Plasmodium falciparum PF3D7_1247800 – Dipeptidyl peptidase 1

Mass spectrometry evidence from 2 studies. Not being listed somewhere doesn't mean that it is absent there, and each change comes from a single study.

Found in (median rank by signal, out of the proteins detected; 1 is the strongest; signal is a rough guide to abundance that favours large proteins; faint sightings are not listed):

* stage V gametocytes [no. 780 of 2300 (1 study)]
* cultured cells [no. 2200 of 4200 (1 study)]

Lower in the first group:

* Plasmodium falciparum gametocytes in cultured human red blood cells | GD1 knockout vs wild type, day 3 | 2.3-fold (n=5)
* Plasmodium falciparum gametocytes in cultured human red blood cells | GD1 knockout vs wild type, day 5 | 12-fold (n=5)